## SPOCK2 (Testican-2) in Macaca mulatta

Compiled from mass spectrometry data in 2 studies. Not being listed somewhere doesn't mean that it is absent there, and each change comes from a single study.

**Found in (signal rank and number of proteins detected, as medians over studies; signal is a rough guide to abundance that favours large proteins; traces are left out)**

* cerebrospinal fluid | no. 220 of 750 (1 study)
* pituitary gland | no. 1200 of 7200 (1 study)
* fallopian tube | no. 2600 of 6400 (1 study)
* thymus | no. 3000 of 6800 (1 study)
* hypothalamus | no. 3200 of 6100 (1 study)
* lung | no. 3800 of 6200 (1 study)
* supramarginal gyrus | no. 4300 of 6200 (1 study)